**NAT2 (Arylamine N-acetyltransferase 2), Homo sapiens**

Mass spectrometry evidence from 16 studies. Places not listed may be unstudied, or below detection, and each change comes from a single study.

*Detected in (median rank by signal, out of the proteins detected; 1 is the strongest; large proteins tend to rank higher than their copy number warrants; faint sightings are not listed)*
jejunal enteroids	#1700 of 6700 (1 study)
jejunal mucosa	#1800 of 6400 (1 study)
jejunal enterocytes	#2500 of 6200 (1 study)
intestinal epithelial cell monolayers	#2500 of 5500 (1 study)
colon	#2200 of 4300 (1 study)
hepatocytes	#2300 of 4100 (1 study)
liver	#2700 of 4900 (7 studies, 1500 to 3600)
iPSC-derived dopaminergic neurons	#5200 of 8800 (1 study)

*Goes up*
human K562 chronic myeloid leukemia cells and their imatinib-resistant derivative ImR; imatinib-resistant ImR vs parental K562, both drug-free: 2.2x (n=4)
formalin-fixed paraffin-embedded testis biopsies from men with azoospermia; Sertoli cell only syndrome vs obstructive azoospermia with normal spermatogenesis: 2.9x (n=9)
formalin-fixed paraffin-embedded testis biopsies from men with azoospermia; Sertoli cell only syndrome vs hypospermatogenesis: 2x (n=9)

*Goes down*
H9 human embryonic stem cells differentiating into induced neurons by NGN2 induction; day 1 vs day 0 of neuronal differentiation: 2.5x (n=2)
H9 human embryonic stem cells differentiating into induced neurons by NGN2 induction; day 2 vs day 0 of neuronal differentiation: 4.3x (n=2)
H9 human embryonic stem cells differentiating into induced neurons by NGN2 induction; day 4 vs day 0 of neuronal differentiation: 7.7x (n=2)
H9 human embryonic stem cells differentiating into induced neurons by NGN2 induction; day 6 vs day 0 of neuronal differentiation: 13x (n=2); this study has 3 more such comparisons
human KOLF2.1J iPSCs differentiated into neurons in culture; day 3 of neuronal differentiation vs undifferentiated iPSCs: 3.2x (n=5)
human KOLF2.1J iPSCs differentiated into neurons in culture; day 7 of neuronal differentiation vs undifferentiated iPSCs: 2.5x (n=5)
human KOLF2.1J iPSCs differentiated into neurons in culture; day 10 of neuronal differentiation vs undifferentiated iPSCs: 2.4x (n=5)
human KOLF2.1J iPSCs differentiated into neurons in culture; day 14 of neuronal differentiation vs undifferentiated iPSCs: 1.9x (n=5)
human KOLF2.1J iPSCs differentiated into neurons in culture; day 21 of neuronal differentiation vs undifferentiated iPSCs: 2.3x (n=5)
liver tissue of hepatocellular carcinoma patients; hepatocellular carcinoma tumor vs matched adjacent non-tumor tissue: quantified only in adjacent normal (n=8)
formalin-fixed paraffin-embedded liver tissue from patients with hepatocellular carcinoma; lymphocyte-rich hepatocellular carcinoma vs adjacent normal tissue: 2.2x (n=13)